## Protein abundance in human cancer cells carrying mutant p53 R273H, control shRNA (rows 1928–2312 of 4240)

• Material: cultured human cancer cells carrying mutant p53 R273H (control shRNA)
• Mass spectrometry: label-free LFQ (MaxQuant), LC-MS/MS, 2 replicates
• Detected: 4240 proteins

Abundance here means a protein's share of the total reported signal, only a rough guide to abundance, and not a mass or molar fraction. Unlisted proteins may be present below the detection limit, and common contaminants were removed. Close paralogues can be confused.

| gene | protein id | abundance (ppm) | seen in |
| --- | --- | --- | --- |
| TXNRD2 | Q9NNW7 | 47 | 2/2 |
| HDHD5 | Q9BXW7 | 47 | 2/2 |
| NRAS | P01111 | 46 | 2/2 |
| MRPL40 | Q9NQ50 | 46 | 2/2 |
| MRPL19 | P49406 | 46 | 2/2 |
| AKAP13 | Q12802 | 46 | 2/2 |
| ATP2B4 | P23634 | 46 | 2/2 |
| MFAP1 | P55081 | 46 | 2/2 |
| GATAD2A | Q86YP4 | 46 | 2/2 |
| UGP2 | Q16851 | 46 | 2/2 |
| PSME1 | Q06323 | 46 | 2/2 |
| EXOSC2 | Q13868 | 46 | 2/2 |
| DCPS | Q96C86 | 46 | 2/2 |
| CTSZ | Q9UBR2 | 46 | 2/2 |
| NGDN | Q8NEJ9 | 46 | 2/2 |
| ORC3 | Q9UBD5 | 46 | 2/2 |
| MED29 | Q9NX70 | 46 | 2/2 |
| HERC4 | Q5GLZ8 | 46 | 2/2 |
| FXR2 | P51116 | 46 | 2/2 |
| SLC16A1 | P53985 | 46 | 2/2 |
| HS2ST1 | Q7LGA3 | 46 | 2/2 |
| CGAS | Q8N884 | 46 | 2/2 |
| ZW10 | O43264 | 46 | 2/2 |
| DSP | P15924 | 46 | 2/2 |
| PAM16 | Q9Y3D7 | 46 | 2/2 |
| GNE | Q9Y223 | 45 | 2/2 |
| SNX12 | Q9UMY4 | 45 | 2/2 |
| CIAPIN1 | Q6FI81 | 45 | 2/2 |
| DSG2 | Q14126 | 45 | 2/2 |
| THUMPD1 | Q9NXG2 | 45 | 2/2 |
| CYB5A | P00167 | 45 | 2/2 |
| TIPRL | O75663 | 45 | 2/2 |
| COPS3 | Q9UNS2 | 45 | 2/2 |
| MRPL9 | Q9BYD2 | 45 | 2/2 |
| RRP7A | Q9Y3A4 | 45 | 2/2 |
| MYO5A | Q9Y4I1 | 45 | 2/2 |
| FKBP8 | Q14318 | 45 | 2/2 |
| YME1L1 | Q96TA2 | 45 | 2/2 |
| SNX2 | O60749 | 45 | 2/2 |
| RNMT | O43148 | 45 | 2/2 |
| UTP25 | Q68CQ4 | 45 | 2/2 |
| COA6 | Q5JTJ3 | 45 | 2/2 |
| POFUT2 | Q9Y2G5 | 45 | 2/2 |
| SLC25A12 | O75746 | 45 | 2/2 |
| CSTF3 | Q12996 | 45 | 2/2 |
| GNA11 | P29992 | 45 | 2/2 |
| RTN1 | Q16799 | 45 | 2/2 |
| LLPH | Q9BRT6 | 44 | 2/2 |
| CUL3 | Q13618 | 44 | 2/2 |
| SNX9 | Q9Y5X1 | 44 | 2/2 |
| CHCHD4 | Q8N4Q1 | 44 | 2/2 |
| MTX1 | Q13505 | 44 | 2/2 |
| UTP6 | Q9NYH9 | 44 | 2/2 |
| NAE1 | Q13564 | 44 | 2/2 |
| TEX10 | Q9NXF1 | 44 | 2/2 |
| NUCB2 | P80303 | 44 | 2/2 |
| MRPL58 | Q14197 | 44 | 2/2 |
| SSR3 | Q9UNL2 | 44 | 2/2 |
| TNKS1BP1 | Q9C0C2 | 44 | 2/2 |
| RNGTT | O60942 | 44 | 2/2 |
| THOP1 | P52888 | 44 | 2/2 |
| NUTF2 | P61970 | 44 | 2/2 |
| WDR33 | Q9C0J8 | 44 | 2/2 |
| ITPRIP | Q8IWB1 | 44 | 2/2 |
| ZNHIT6 | Q9NWK9 | 44 | 2/2 |
| CNOT1 | A5YKK6 | 44 | 2/2 |
| AHCTF1 | Q8WYP5 | 44 | 2/2 |
| ACAT2 | Q9BWD1 | 44 | 2/2 |
| PDPR | Q8NCN5 | 44 | 2/2 |
| HIGD2A | Q9BW72 | 44 | 2/2 |
| YTHDF3 | Q7Z739 | 43 | 2/2 |
| PIP4K2C | Q8TBX8 | 43 | 2/2 |
| SEL1L | Q9UBV2 | 43 | 2/2 |
| S100A13 | Q99584 | 43 | 2/2 |
| COPZ1 | P61923 | 43 | 2/2 |
| NF2 | P35240 | 43 | 2/2 |
| PTRHD1 | Q6GMV3 | 43 | 2/2 |
| AP1B1 | Q10567 | 43 | 2/2 |
| SEC16A | O15027 | 43 | 2/2 |
| NSA2 | O95478 | 43 | 2/2 |
| TSPO | P30536 | 43 | 2/2 |
| CRABP2 | P29373 | 43 | 2/2 |
| DYNC1LI1 | Q9Y6G9 | 43 | 2/2 |
| LUC7L | Q9NQ29 | 43 | 2/2 |
| NUP37 | Q8NFH4 | 43 | 2/2 |
| ATRX | P46100 | 43 | 2/2 |
| ANAPC7 | Q9UJX3 | 43 | 2/2 |
| ADSL | P30566 | 43 | 2/2 |
| ELOVL5 | Q9NYP7 | 42 | 2/2 |
| PPME1 | Q9Y570 | 42 | 2/2 |
| DDX19A/DDX19B | Q9NUU7 | 42 | 2/2 |
| KDM2A | Q9Y2K7 | 42 | 2/2 |
| NUP85 | Q9BW27 | 42 | 2/2 |
| PROCR | Q9UNN8 | 42 | 2/2 |
| ATP5ME | P56385 | 42 | 2/2 |
| MORC2 | Q9Y6X9 | 42 | 2/2 |
| CNPY3 | Q9BT09 | 42 | 2/2 |
| LSR | Q86X29 | 42 | 2/2 |
| POLR1C | O15160 | 42 | 2/2 |
| ZCCHC8 | Q6NZY4 | 42 | 2/2 |
| ELOA | Q14241 | 42 | 2/2 |
| RANBP3 | Q9H6Z4 | 42 | 2/2 |
| PTTG1IP | P53801 | 42 | 2/2 |
| AKAP8 | O43823 | 42 | 2/2 |
| WDR26 | Q9H7D7 | 42 | 2/2 |
| TRPA1 | O75762 | 42 | 2/2 |
| PPP4R2 | Q9NY27 | 42 | 2/2 |
| SEPTIN10 | Q9P0V9 | 42 | 2/2 |
| DPY30 | Q9C005 | 42 | 2/2 |
| BAIAP2 | Q9UQB8 | 42 | 2/2 |
| PPIH | O43447 | 42 | 2/2 |
| MRPS17 | Q9Y2R5 | 42 | 2/2 |
| DHX38 | Q92620 | 42 | 2/2 |
| QSOX2 | Q6ZRP7 | 42 | 2/2 |
| RPAP3 | Q9H6T3 | 42 | 2/2 |
| LYPLA1 | O75608 | 41 | 2/2 |
| VTA1 | Q9NP79 | 41 | 2/2 |
| SPCS3 | P61009 | 41 | 2/2 |
| RBM19 | Q9Y4C8 | 41 | 2/2 |
| BZW2 | Q9Y6E2 | 41 | 2/2 |
| DNAJB6 | O75190 | 41 | 2/2 |
| RTN4IP1 | Q8WWV3 | 41 | 2/2 |
| PPIL4 | Q8WUA2 | 41 | 2/2 |
| LSM2 | Q9Y333 | 41 | 2/2 |
| CENPV | Q7Z7K6 | 41 | 2/2 |
| USP10 | Q14694 | 41 | 2/2 |
| DHCR7 | Q9UBM7 | 41 | 2/2 |
| BLMH | Q13867 | 41 | 2/2 |
| OSBP | P22059 | 41 | 2/2 |
| CLUH | O75153 | 41 | 2/2 |
| GJA1 | P17302 | 41 | 2/2 |
| ACP1 | P24666 | 41 | 2/2 |
| MLH1 | P40692 | 41 | 2/2 |
| PNO1 | Q9NRX1 | 41 | 2/2 |
| MIA3 | Q5JRA6 | 41 | 2/2 |
| PRCP | P42785 | 41 | 2/2 |
| CIAO1 | O76071 | 41 | 2/2 |
| LNPEP | Q9UIQ6 | 41 | 2/2 |
| UTP3 | Q9NQZ2 | 41 | 2/2 |
| APEH | P13798 | 41 | 2/2 |
| AURKB | Q96GD4 | 41 | 2/2 |
| PLEKHG2 | Q9H7P9 | 41 | 2/2 |
| YKT6 | O15498 | 41 | 2/2 |
| MAP2K1 | Q02750 | 41 | 2/2 |
| PDE12 | Q6L8Q7 | 40 | 2/2 |
| FAM120A | Q9NZB2 | 40 | 2/2 |
| MECP2 | P51608 | 40 | 2/2 |
| SLC38A2 | Q96QD8 | 40 | 2/2 |
| PSMD5 | Q16401 | 40 | 2/2 |
| NT5C2 | P49902 | 40 | 2/2 |
| PPP4R3B | Q5MIZ7 | 40 | 2/2 |
| UBE2G2 | P60604 | 40 | 2/2 |
| ECSIT | Q9BQ95 | 40 | 2/2 |
| CD81 | P60033 | 40 | 2/2 |
| NUDT19 | A8MXV4 | 40 | 2/2 |
| MRPL27 | Q9P0M9 | 40 | 2/2 |
| CHLSN | Q9BRJ6 | 40 | 2/2 |
| EMC8 | O43402 | 40 | 2/2 |
| SMARCC1 | Q92922 | 40 | 2/2 |
| NHLRC2 | Q8NBF2 | 40 | 2/2 |
| ISOC2 | Q96AB3 | 39 | 2/2 |
| CFL2 | Q9Y281 | 39 | 2/2 |
| ZNF622 | Q969S3 | 39 | 2/2 |
| UBXN4 | Q92575 | 39 | 2/2 |
| TRMT1L | Q7Z2T5 | 39 | 2/2 |
| CAV2 | P51636 | 39 | 2/2 |
| ADSS2 | P30520 | 39 | 2/2 |
| VRK1 | Q99986 | 39 | 2/2 |
| RBM17 | Q96I25 | 39 | 2/2 |
| PPIE | Q9UNP9 | 39 | 2/2 |
| GNL3L | Q9NVN8 | 39 | 2/2 |
| GOLIM4 | O00461 | 39 | 2/2 |
| PYM1 | Q9BRP8 | 39 | 2/2 |
| JAGN1 | Q8N5M9 | 39 | 2/2 |
| AATF | Q9NY61 | 39 | 2/2 |
| TCEAL4 | Q96EI5 | 39 | 2/2 |
| PPWD1 | Q96BP3 | 39 | 2/2 |
| SMPD4 | Q9NXE4 | 39 | 2/2 |
| ATP6V1C1 | P21283 | 39 | 2/2 |
| MICOS13 | Q5XKP0 | 39 | 2/2 |
| KNOP1 | Q1ED39 | 39 | 2/2 |
| LDLR | P01130 | 39 | 2/2 |
| SLC4A1AP | Q9BWU0 | 39 | 2/2 |
| SCRIB | Q14160 | 39 | 2/2 |
| EFHD2 | Q96C19 | 39 | 2/2 |
| GALE | Q14376 | 39 | 2/2 |
| NLN | Q9BYT8 | 39 | 2/2 |
| SLC38A1 | Q9H2H9 | 39 | 2/2 |
| EDC4 | Q6P2E9 | 39 | 2/2 |
| ILKAP | Q9H0C8 | 39 | 2/2 |
| MRPS18C | Q9Y3D5 | 38 | 2/2 |
| H2AX/H2AC1 | P16104 | 38 | 2/2 |
| PLK1 | P53350 | 38 | 2/2 |
| PAFAH1B2 | P68402 | 38 | 2/2 |
| BLM | P54132 | 38 | 2/2 |
| CTBP1 | Q13363 | 38 | 2/2 |
| GATM | P50440 | 38 | 2/2 |
| COQ6 | Q9Y2Z9 | 38 | 2/2 |
| EIF2B3 | Q9NR50 | 38 | 2/2 |
| CUTA | O60888 | 38 | 2/2 |
| ITGA5 | P08648 | 38 | 2/2 |
| LSM6 | P62312 | 38 | 2/2 |
| TSPAN13/TSPAN31 | O95857 | 38 | 2/2 |
| ITPA | Q9BY32 | 38 | 2/2 |
| EED | O75530 | 38 | 2/2 |
| OSBPL1A | Q9BXW6 | 38 | 2/2 |
| GPAT3 | Q53EU6 | 38 | 2/2 |
| COQ8B | Q96D53 | 38 | 2/2 |
| GET3 | O43681 | 38 | 2/2 |
| FDX1 | P10109 | 38 | 2/2 |
| NENF | Q9UMX5 | 38 | 2/2 |
| TMEM106B | Q9NUM4 | 38 | 2/2 |
| ATP2B1 | P20020 | 38 | 2/2 |
| DNASE2 | O00115 | 38 | 2/2 |
| EIF2AK2 | P19525 | 38 | 2/2 |
| ARHGAP1 | Q07960 | 38 | 2/2 |
| RSF1 | Q96T23 | 38 | 2/2 |
| PRKRA | O75569 | 38 | 2/2 |
| SDF4 | Q9BRK5 | 38 | 2/2 |
| CD47 | Q08722 | 38 | 2/2 |
| NMD3 | Q96D46 | 38 | 2/2 |
| NFXL1 | Q6ZNB6 | 37 | 2/2 |
| UMPS | P11172 | 37 | 2/2 |
| TOMM20 | Q15388 | 37 | 2/2 |
| EXOSC6 | Q5RKV6 | 37 | 2/2 |
| CMPK1 | P30085 | 37 | 2/2 |
| HSPBP1 | Q9NZL4 | 37 | 2/2 |
| NDUFB3 | O43676 | 37 | 2/2 |
| PLAA | Q9Y263 | 37 | 2/2 |
| ABLIM1 | O14639 | 37 | 2/2 |
| PEF1 | Q9UBV8 | 37 | 2/2 |
| MRPS30 | Q9NP92 | 37 | 2/2 |
| TACC2 | O95359 | 37 | 2/2 |
| GPATCH4 | Q5T3I0 | 37 | 2/2 |
| SCAMP2 | O15127 | 37 | 2/2 |
| ARMC1 | Q9NVT9 | 37 | 2/2 |
| RCC1L | Q96I51 | 37 | 2/2 |
| MRPL20 | Q9BYC9 | 37 | 2/2 |
| ECI2 | O75521 | 37 | 2/2 |
| CDC20 | Q12834 | 37 | 2/2 |
| MRPS24 | Q96EL2 | 37 | 2/2 |
| TSNAX | Q99598 | 37 | 2/2 |
| RRAS | P10301 | 36 | 2/2 |
| DNAJC16 | Q9Y2G8 | 36 | 2/2 |
| YBX3 | P16989 | 36 | 2/2 |
| SH3BGRL | O75368 | 36 | 2/2 |
| NDUFAF4 | Q9P032 | 36 | 2/2 |
| CLSPN | Q9HAW4 | 36 | 2/2 |
| NRDC | O43847 | 36 | 2/2 |
| WDR74 | Q6RFH5 | 36 | 2/2 |
| UXS1 | Q8NBZ7 | 36 | 2/2 |
| NFU1 | Q9UMS0 | 36 | 2/2 |
| EHD4 | Q9H223 | 36 | 2/2 |
| TEX264 | Q9Y6I9 | 36 | 2/2 |
| NOP53 | Q9NZM5 | 36 | 2/2 |
| FAT3 | Q8TDW7 | 36 | 2/2 |
| BAZ1A | Q9NRL2 | 36 | 2/2 |
| EARS2 | Q5JPH6 | 36 | 2/2 |
| MGME1 | Q9BQP7 | 36 | 2/2 |
| RBM26 | Q5T8P6 | 36 | 2/2 |
| KIF20B | Q96Q89 | 36 | 2/2 |
| GADD45GIP1 | Q8TAE8 | 36 | 2/2 |
| PGM3 | O95394 | 36 | 2/2 |
| PRNP | P04156 | 36 | 2/2 |
| KIF22 | Q14807 | 36 | 2/2 |
| STXBP2 | Q15833 | 36 | 2/2 |
| GTF3C3 | Q9Y5Q9 | 36 | 2/2 |
| ACOT13 | Q9NPJ3 | 36 | 2/2 |
| PGLS | O95336 | 36 | 2/2 |
| UBE2Z | Q9H832 | 35 | 2/2 |
| ABHD11 | Q8NFV4 | 35 | 2/2 |
| RPL36AL | Q969Q0 | 35 | 2/2 |
| NMT1 | P30419 | 35 | 2/2 |
| AP3B1 | O00203 | 35 | 2/2 |
| PERP | Q96FX8 | 35 | 2/2 |
| ALDH7A1 | P49419 | 35 | 2/2 |
| NCAPH | Q15003 | 35 | 2/2 |
| EXOSC4 | Q9NPD3 | 35 | 2/2 |
| PLBD2 | Q8NHP8 | 35 | 2/2 |
| CHMP2A | O43633 | 35 | 2/2 |
| LRWD1 | Q9UFC0 | 35 | 2/2 |
| F11R | Q9Y624 | 35 | 2/2 |
| PPP4R3A | Q6IN85 | 35 | 2/2 |
| TFIP11 | Q9UBB9 | 35 | 2/2 |
| OCLN | Q16625 | 35 | 2/2 |
| SDCBP | O00560 | 35 | 2/2 |
| GOSR1 | O95249 | 35 | 2/2 |
| ACAA1 | P09110 | 35 | 2/2 |
| THEM6 | Q8WUY1 | 35 | 2/2 |
| LEO1 | Q8WVC0 | 35 | 2/2 |
| CLPTM1L | Q96KA5 | 34 | 2/2 |
| BTF3L4 | Q96K17 | 34 | 2/2 |
| AP3D1 | O14617 | 34 | 2/2 |
| NUCKS1 | Q9H1E3 | 34 | 2/2 |
| CAVIN3 | Q969G5 | 34 | 2/2 |
| MMGT1 | Q8N4V1 | 34 | 2/2 |
| MCMBP | Q9BTE3 | 34 | 2/2 |
| ABHD12 | Q8N2K0 | 34 | 2/2 |
| NDUFB11 | Q9NX14 | 34 | 2/2 |
| ABR | Q12979 | 34 | 2/2 |
| RTF2 | Q9BY42 | 34 | 2/2 |
| HYPK | Q9NX55 | 34 | 2/2 |
| DRAP1 | Q14919 | 34 | 2/2 |
| HEXIM1 | O94992 | 34 | 2/2 |
| PIGS | Q96S52 | 34 | 2/2 |
| UCHL3 | P15374 | 34 | 2/2 |
| FKBP9 | O95302 | 34 | 2/2 |
| DBNL | Q9UJU6 | 34 | 2/2 |
| NUP54 | Q7Z3B4 | 34 | 2/2 |
| TMEM70 | Q9BUB7 | 34 | 2/2 |
| FBXO2 | Q9UK22 | 34 | 2/2 |
| MT-ATP8 | P03928 | 34 | 2/2 |
| PRAF2 | O60831 | 34 | 2/2 |
| EEA1 | Q15075 | 34 | 2/2 |
| MTCH1 | Q9NZJ7 | 34 | 2/2 |
| CRK | P46108 | 34 | 2/2 |
| MRPL10 | Q7Z7H8 | 34 | 2/2 |
| UBAP2 | Q5T6F2 | 34 | 2/2 |
| ADK | P55263 | 34 | 2/2 |
| RAB13 | P51153 | 33 | 1/2 |
| TFB1M | Q8WVM0 | 33 | 2/2 |
| NDUFB1 | O75438 | 33 | 2/2 |
| PDLIM7 | Q9NR12 | 33 | 2/2 |
| GMFB | P60983 | 33 | 2/2 |
| KIF11 | P52732 | 33 | 2/2 |
| AASDHPPT | Q9NRN7 | 33 | 2/2 |
| GLYR1 | Q49A26 | 33 | 2/2 |
| POLR2C | P19387 | 33 | 2/2 |
| ENO2 | P09104 | 33 | 2/2 |
| PSIP1 | O75475 | 33 | 2/2 |
| DDX51 | Q8N8A6 | 33 | 2/2 |
| CWC22 | Q9HCG8 | 33 | 2/2 |
| ATP1B1 | P05026 | 33 | 2/2 |
| ERAL1 | O75616 | 33 | 2/2 |
| YTHDC1 | Q96MU7 | 33 | 2/2 |
| NCSTN | Q92542 | 33 | 2/2 |
| SVIL | O95425 | 33 | 2/2 |
| CTBS | Q01459 | 33 | 2/2 |
| EXOC4 | Q96A65 | 33 | 2/2 |
| SFXN3 | Q9BWM7 | 33 | 2/2 |
| RBM42 | Q9BTD8 | 33 | 2/2 |
| CIRBP | Q14011 | 33 | 2/2 |
| SSU72 | Q9NP77 | 33 | 2/2 |
| NME4 | O00746 | 33 | 2/2 |
| PDXK | O00764 | 33 | 2/2 |
| FDPS | P14324 | 33 | 2/2 |
| DBR1 | Q9UK59 | 33 | 2/2 |
| GID8 | Q9NWU2 | 33 | 2/2 |
| SCARB2 | Q14108 | 33 | 2/2 |
| CCNT1 | O60563 | 33 | 2/2 |
| MRPL53 | Q96EL3 | 32 | 2/2 |
| CRKL | P46109 | 32 | 2/2 |
| TRIP11 | Q15643 | 32 | 2/2 |
| MRPL45 | Q9BRJ2 | 32 | 2/2 |
| UBL5 | Q9BZL1 | 32 | 2/2 |
| TRNT1 | Q96Q11 | 32 | 2/2 |
| MRPL2 | Q5T653 | 32 | 2/2 |
| NCBP3 | Q53F19 | 32 | 2/2 |
| TSPAN15 | O95858 | 32 | 2/2 |
| PICALM | Q13492 | 32 | 2/2 |
| NDUFAF1 | Q9Y375 | 32 | 2/2 |
| CBR1 | P16152 | 32 | 2/2 |
| YY1/YY2 | P25490 | 32 | 2/2 |
| PVR | P15151 | 32 | 2/2 |
| PI4K2A | Q9BTU6 | 32 | 2/2 |
| ZNF787 | Q6DD87 | 32 | 2/2 |
| KIF1A | Q12756 | 32 | 2/2 |
| CLCN7 | P51798 | 32 | 2/2 |
| NOL7 | Q9UMY1 | 32 | 2/2 |
| ELOVL1 | Q9BW60 | 32 | 2/2 |
| OSGEP | Q9NPF4 | 32 | 2/2 |
| TACO1 | Q9BSH4 | 32 | 2/2 |
| HDGFL2 | Q7Z4V5 | 32 | 2/2 |
| CLPP | Q16740 | 32 | 2/2 |
| GNPAT | O15228 | 32 | 2/2 |
| CSNK2A2 | P19784 | 32 | 2/2 |
| FANCI | Q9NVI1 | 32 | 2/2 |
| ARL1 | P40616 | 32 | 2/2 |
| C11orf98 | E9PRG8 | 32 | 2/2 |
| LARP7 | Q4G0J3 | 32 | 2/2 |
| TM9SF1 | O15321 | 32 | 2/2 |
| ZC3H4 | Q9UPT8 | 32 | 2/2 |
| DHX36 | Q9H2U1 | 32 | 2/2 |
| TPRG1L | Q5T0D9 | 32 | 2/2 |
| STX4 | Q12846 | 32 | 2/2 |